## Rhodotorula toruloides RHTO_05817 Thioredoxin Trp26 family protein

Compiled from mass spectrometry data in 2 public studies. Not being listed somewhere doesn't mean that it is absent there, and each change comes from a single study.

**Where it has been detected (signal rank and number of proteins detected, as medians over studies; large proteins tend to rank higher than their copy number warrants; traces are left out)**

- cultured cells [rank 2100 of 3100 (1 study)]

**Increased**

- Rhodotorula toruloides CBS 14 cells grown in batch bioreactor cultures under nitrogen limitation; xylose vs glucose as sole carbon source: 2.2x (n=3)
- Rhodotorula toruloides cells grown on xylose in batch bioreactors; 120 h stationary phase vs 48 h exponential phase: 2.1x (n=3)
- Rhodotorula toruloides cells grown on xylose in batch bioreactors; 168 h late stationary phase vs 48 h exponential phase: 2.4x (n=3)